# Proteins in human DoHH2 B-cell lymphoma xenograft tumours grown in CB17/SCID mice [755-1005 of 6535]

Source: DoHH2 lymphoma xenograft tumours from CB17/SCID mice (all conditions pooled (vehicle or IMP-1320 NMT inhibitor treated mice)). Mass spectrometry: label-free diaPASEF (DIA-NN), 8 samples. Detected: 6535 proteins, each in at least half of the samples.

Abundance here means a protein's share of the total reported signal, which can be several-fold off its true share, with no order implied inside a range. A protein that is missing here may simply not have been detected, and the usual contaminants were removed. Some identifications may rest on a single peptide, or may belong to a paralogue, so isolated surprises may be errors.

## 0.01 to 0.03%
ABCF2 (ATP-binding cassette sub-family F member 2); ABI1 (Abl interactor 1); ACYP1 (Acylphosphatase-1); AKR7A2 (Aflatoxin B1 aldehyde reductase member 2); ALDH5A1 (Succinate-semialdehyde dehydrogenase, mitochondrial); ALDH6A1 (Methylmalonate-semialdehyde/malonate-semialdehyde dehydrogenase [acylating], mitochondrial); AP1B1 (AP-1 complex subunit beta-1); APBB1IP (Amyloid beta A4 precursor protein-binding family B member 1-interacting protein); ARCN1 (Coatomer subunit delta); ARF4 (ADP-ribosylation factor 4); ARF6 (ADP-ribosylation factor 6); ARPC5L (Actin-related protein 2/3 complex subunit 5-like protein); ATP1A1/ATP1A2/ATP1A3 (Sodium/potassium-transporting ATPase subunit alpha-1); ATP2A3/ATP2A2/ATP2A1 (Sarcoplasmic/endoplasmic reticulum calcium ATPase 3); ATP5F1C (ATP synthase F(1) complex subunit gamma, mitochondrial); ATP5MF (ATP synthase F(0) complex subunit f, mitochondrial); ATP5PB (ATP synthase peripheral stalk subunit b, mitochondrial); ATP5PD (ATP synthase peripheral stalk subunit d, mitochondrial); ATP5PO (ATP synthase peripheral stalk subunit OSCP, mitochondrial); ATP6V1G1 (V-type proton ATPase subunit G 1); ATXN2L (Ataxin-2-like protein); BAG5 (BAG family molecular chaperone regulator 5).
BCAT1 (Branched-chain-amino-acid aminotransferase, cytosolic); CACYBP (Calcyclin-binding protein); CAD (Multifunctional protein CAD); CANX (Calnexin); CAPN1 (Calpain-1 catalytic subunit); CARS1 (Cysteine--tRNA ligase, cytoplasmic); CBX3 (Chromobox protein homolog 3); CCDC124 (Coiled-coil domain-containing protein 124); CD2AP (CD2-associated protein); CD74 (HLA class II histocompatibility antigen gamma chain); CDC42 (Cell division control protein 42 homolog); CDK2 (Cyclin-dependent kinase 2); CDV3 (Protein CDV3 homolog); CHMP4B (Charged multivesicular body protein 4b); CHORDC1 (Cysteine and histidine-rich domain-containing protein 1); CIAPIN1 (Anamorsin); CKB (Creatine kinase B-type); CMPK1 (UMP-CMP kinase); CNN2/CNN3 (Calponin-2); CNPY2 (Protein canopy homolog 2); COPZ1 (Coatomer subunit zeta-1); CORO7 (Coronin-7).
COTL1 (Coactosin-like protein); COX4I1 (Cytochrome c oxidase subunit 4 isoform 1, mitochondrial); COX5B (Cytochrome c oxidase subunit 5B, mitochondrial); CSE1L (Exportin-2); CSRP1 (Cysteine and glycine-rich protein 1); CTBP1 (C-terminal-binding protein 1); CYFIP1 (Cytoplasmic FMR1-interacting protein 1); CYFIP2/CYFIP1 (Cytoplasmic FMR1-interacting protein 2); CZIB (CXXC motif containing zinc binding protein); DARS2 (Aspartate--tRNA ligase, mitochondrial); DCTN2 (Dynactin subunit 2); DCXR (L-xylulose reductase); DDX19B/DDX19A (ATP-dependent RNA helicase DDX19B); DENR (Density-regulated protein); DFFA (DNA fragmentation factor subunit alpha); DIS3 (Exosome complex exonuclease RRP44); DNAJA1 (DnaJ homolog subfamily A member 1); DOCK2 (Dedicator of cytokinesis protein 2); DOK3 (Docking protein 3); DPP3 (Dipeptidyl peptidase 3); DRG1 (Developmentally-regulated GTP-binding protein 1); DYNC1I2 (Cytoplasmic dynein 1 intermediate chain 2).
DYNLL1/DYNLL2 (Dynein light chain 1, cytoplasmic); ECHS1 (Enoyl-CoA hydratase, mitochondrial); ECI1 (Enoyl-CoA delta isomerase 1, mitochondrial); EFTUD2 (116 kDa U5 small nuclear ribonucleoprotein component); EIF2S3 (Eukaryotic translation initiation factor 2 subunit 3); EIF3A (Eukaryotic translation initiation factor 3 subunit A); EIF3C/EIF3CL (Eukaryotic translation initiation factor 3 subunit C); EIF3G (Eukaryotic translation initiation factor 3 subunit G); ELAC2 (Zinc phosphodiesterase ELAC protein 2); ENOPH1 (Enolase-phosphatase E1); ERP44 (Endoplasmic reticulum resident protein 44); FADD (FAS-associated death domain protein); FHL1 (Four and a half LIM domains protein 1); G6PD (Glucose-6-phosphate 1-dehydrogenase); GALK1 (Galactokinase); GBE1 (1,4-alpha-glucan-branching enzyme); GDI1 (Rab GDP dissociation inhibitor alpha); GET3 (ATPase GET3); GGCT (Gamma-glutamylcyclotransferase); GGH (Gamma-glutamyl hydrolase); GLRX (Glutaredoxin-1); GLRX3 (Glutaredoxin-3).
GLS (Glutaminase kidney isoform, mitochondrial); GNAI2 (Guanine nucleotide-binding protein G(i) subunit alpha-2); GNB2/GNB1 (Guanine nucleotide-binding protein G(I)/G(S)/G(T) subunit beta-2); GRK2/GRK3 (Beta-adrenergic receptor kinase 1); GSPT1 (Eukaryotic peptide chain release factor GTP-binding subunit ERF3A); GSPT2 (Eukaryotic peptide chain release factor GTP-binding subunit ERF3B); GTF2I (General transcription factor II-I); GYG1 (Glycogenin-1); HADHA (Trifunctional enzyme subunit alpha, mitochondrial); HADHB (Trifunctional enzyme subunit beta, mitochondrial); HDDC2 (5'-deoxynucleotidase HDDC2); HDHD5 (Haloacid dehalogenase-like hydrolase domain-containing 5); HIBADH (3-hydroxyisobutyrate dehydrogenase, mitochondrial); HLA-DRB1 (HLA class II histocompatibility antigen, DRB1 beta chain); HLA-E/HLA-B/HLA-A/… (HLA class I histocompatibility antigen, alpha chain E); HMGN5 (High mobility group nucleosome-binding domain-containing protein 5); HSPA1A/HSPA1B (Heat shock 70 kDa protein 1A); HTRA2 (Serine protease HTRA2, mitochondrial); HYOU1 (Hypoxia up-regulated protein 1); HYPK (Huntingtin-interacting protein K); IDE (Insulin-degrading enzyme); IDI1 (Isopentenyl-diphosphate Delta-isomerase 1).
IFI30 (Gamma-interferon-inducible lysosomal thiol reductase); IFT25 (Intraflagellar transport protein 25 homolog); JCHAIN (Immunoglobulin J chain); KPNA2 (Importin subunit alpha-1); LAMA1 (Laminin subunit alpha-1); LANCL1 (Glutathione S-transferase LANCL1); LMNB2 (Lamin-B2); LRRC47 (Leucine-rich repeat-containing protein 47); LRRFIP1 (Leucine-rich repeat flightless-interacting protein 1); LSM2 (U6 snRNA-associated Sm-like protein LSm2); MANF (Mesencephalic astrocyte-derived neurotrophic factor); MAPK1/MAPK3 (Mitogen-activated protein kinase 1); MARCKSL1 (MARCKS-related protein); MRE11 (Double-strand break repair protein MRE11); MS4A1 (B-lymphocyte antigen CD20); MSH6 (DNA mismatch repair protein Msh6); MYBPC1/MYBPC2 (Myosin-binding protein C, slow-type); MYDGF (Myeloid-derived growth factor); MYG1 (MYG1 exonuclease); MYH2/MYH8 (Myosin-2); NAA15 (N-alpha-acetyltransferase 15, NatA auxiliary subunit); NAA50 (N-alpha-acetyltransferase 50).
NCOA7 (Nuclear receptor coactivator 7); NDUFAB1 (Acyl carrier protein, mitochondrial); NDUFS1 (NADH-ubiquinone oxidoreductase 75 kDa subunit, mitochondrial); NID1/NID2 (Nidogen-1); NIT2 (Omega-amidase NIT2); NMT1 (Glycylpeptide N-tetradecanoyltransferase 1); NSUN2 (RNA cytosine C(5)-methyltransferase NSUN2); NT5C3A (Cytosolic 5'-nucleotidase 3A); NUDCD2 (NudC domain-containing protein 2); NUDT1 (Oxidized purine nucleoside triphosphate hydrolase); OGA (Protein O-GlcNAcase); OSGEP (tRNA N6-adenosine threonylcarbamoyltransferase); PAIP1 (Polyadenylate-binding protein-interacting protein 1); PCK2 (Phosphoenolpyruvate carboxykinase [GTP], mitochondrial); PCMT1 (Protein-L-isoaspartate(D-aspartate) O-methyltransferase); PFDN4 (Prefoldin subunit 4); PFDN5 (Prefoldin subunit 5); PFDN6 (Prefoldin subunit 6); PGM2 (Phosphopentomutase); PHB2 (Prohibitin-2); PIN4 (Peptidyl-prolyl cis-trans isomerase NIMA-interacting 4); PLIN3 (Perilipin-3).
PLS1 (Plastin-1); PMPCA (Mitochondrial-processing peptidase subunit alpha); POLE3 (DNA polymerase epsilon subunit 3); POLR2E (DNA-directed RNA polymerases I, II, and III subunit RPABC1); PPAT (Amidophosphoribosyltransferase); PPM1G (Protein phosphatase 1G); PPP1R7 (Protein phosphatase 1 regulatory subunit 7); PPP2R2A (Serine/threonine-protein phosphatase 2A 55 kDa regulatory subunit B alpha isoform); PRKACB/PRKACA (cAMP-dependent protein kinase catalytic subunit beta); PRKAR1A (cAMP-dependent protein kinase type I-alpha regulatory subunit); PRPF4 (U4/U6 small nuclear ribonucleoprotein Prp4); PRPS1 (Ribose-phosphate pyrophosphokinase 1); PRPS2/PRPS1/PRPS1L1 (Ribose-phosphate pyrophosphokinase 2); PRPSAP2 (Phosphoribosyl pyrophosphate synthase-associated protein 2); PSMB5 (Proteasome subunit beta type-5); PSMC6 (26S proteasome regulatory subunit 10B); PSMD1 (26S proteasome non-ATPase regulatory subunit 1); PSMD7 (26S proteasome non-ATPase regulatory subunit 7); PSMD9 (26S proteasome non-ATPase regulatory subunit 9); PSME2 (Proteasome activator complex subunit 2); QDPR (Dihydropteridine reductase); RAB18 (Ras-related protein Rab-18).
RAB1B (Ras-related protein Rab-1B); RAB35 (Ras-related protein Rab-35); RAB5A (Ras-related protein Rab-5A); RAD50 (DNA repair protein RAD50); RAE1 (mRNA export factor RAE1); RALYL (RNA-binding Raly-like protein); RANGAP1 (Ran GTPase-activating protein 1); RBM14 (RNA-binding protein 14); RNASEH2A (Ribonuclease H2 subunit A); RNASEH2C (Ribonuclease H2 subunit C); RPIA (Ribose-5-phosphate isomerase); RPL30 (Large ribosomal subunit protein eL30); RRM1 (Ribonucleoside-diphosphate reductase large subunit); RSBN1 (Lysine-specific demethylase 9); RTRAF (RNA transcription, translation and transport factor protein); SAFB (Scaffold attachment factor B1); SAR1A (Small COPII coat GTPase SAR1A); SBDS (Ribosome maturation protein SBDS); SDHB (Succinate dehydrogenase [ubiquinone] iron-sulfur subunit, mitochondrial); SEPHS1 (Selenide, water dikinase 1); SERPINH1 (Serpin H1); SF3B1 (Splicing factor 3B subunit 1).
SF3B4 (Splicing factor 3B subunit 4); SMC1A (Structural maintenance of chromosomes protein 1A); SMC4 (Structural maintenance of chromosomes protein 4); SNCG (Gamma-synuclein); SNRNP70 (U1 small nuclear ribonucleoprotein 70 kDa); SNRPA (U1 small nuclear ribonucleoprotein A); SNRPB2 (U2 small nuclear ribonucleoprotein B''); SNRPC (U1 small nuclear ribonucleoprotein C); SNU13 (NHP2-like protein 1); SOD2 (Superoxide dismutase [Mn], mitochondrial); SPAG7 (Sperm-associated antigen 7); SRI (Sorcin); SRRM2 (Serine/arginine repetitive matrix protein 2); STAT1 (Signal transducer and activator of transcription 1-alpha/beta); SUB1 (Activated RNA polymerase II transcriptional coactivator p15); SUCLA2 (Succinate--CoA ligase [ADP-forming] subunit beta, mitochondrial); SUCLG2 (Succinate--CoA ligase [GDP-forming] subunit beta, mitochondrial); SUGT1 (Protein SGT1 homolog); SUMF2 (Inactive C-alpha-formylglycine-generating enzyme 2); SUMO1 (Small ubiquitin-related modifier 1); SYK (Tyrosine-protein kinase SYK); TBL1XR1 (F-box-like/WD repeat-containing protein TBL1XR1).
TCERG1 (Transcription elongation regulator 1); THUMPD1 (THUMP domain-containing protein 1); TIAL1/TIA1 (Nucleolysin TIAR); TNNC2 (Troponin C, skeletal muscle); TPR (Nucleoprotein TPR); TRIM25 (E3 ubiquitin/ISG15 ligase TRIM25); TRIR (Telomerase RNA component interacting RNase); TRMT112 (Multifunctional methyltransferase subunit TRM112-like protein); TSNAX (Translin-associated protein X); TTLL12 (Tubulin--tyrosine ligase-like protein 12); TUBA3E (Tubulin alpha-3E chain); TUBAL3 (Tubulin alpha chain-like 3); TWF1/TWF2 (Twinfilin-1); TWF2 (Twinfilin-2); TXNDC12 (Thioredoxin domain-containing protein 12); TXNDC5 (Thioredoxin domain-containing protein 5); TXNRD1 (Thioredoxin reductase 1, cytoplasmic); UAP1/UAP1L1 (UDP-N-acetylhexosamine pyrophosphorylase); UBA3 (NEDD8-activating enzyme E1 catalytic subunit); UBE2G1 (Ubiquitin-conjugating enzyme E2 G1); UBE2M (NEDD8-conjugating enzyme Ubc12); UPF1 (Regulator of nonsense transcripts 1).
VAPA/VAPB (Vesicle-associated membrane protein-associated protein A); VCL (Vinculin); VDAC1 (Non-selective voltage-gated ion channel VDAC1); VDAC2 (Non-selective voltage-gated ion channel VDAC2); VPS29 (Vacuolar protein sorting-associated protein 29); VPS4B/VPS4A/FIGNL1 (Vacuolar protein sorting-associated protein 4B); WASHC4 (WASH complex subunit 4); WIPF1 (WAS/WASL-interacting protein family member 1); ZHX2 (Zinc fingers and homeoboxes protein 2).